# Leucine-rich repeat-containing protein 37B (LRRC37B) in Homo sapiens

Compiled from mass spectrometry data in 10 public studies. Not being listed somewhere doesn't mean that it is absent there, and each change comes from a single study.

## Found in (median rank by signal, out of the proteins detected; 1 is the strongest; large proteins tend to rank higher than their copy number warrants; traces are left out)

- sperm; rank 160 of 3300 (8 studies, middle half 72 to 200)
- semen; rank 1200 of 1800 (1 study)
- testis; rank 2500 of 5700 (1 study)